## At1g16770 Uncharacterized protein, Arabidopsis thaliana [AT1G16770]

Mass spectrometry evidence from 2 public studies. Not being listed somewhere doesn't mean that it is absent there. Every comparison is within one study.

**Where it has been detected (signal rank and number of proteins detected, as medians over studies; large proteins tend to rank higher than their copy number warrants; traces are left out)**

- seed  no. 310 of 1000 (1 study)
- dry seed  no. 560 of 2800 (1 study)

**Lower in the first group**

- YFP-AFP2 overexpression vs dwa1 dwa2 double mutant, both in dwa1 dwa2 background [dry seeds of Arabidopsis thaliana]: 2.1× (n=3)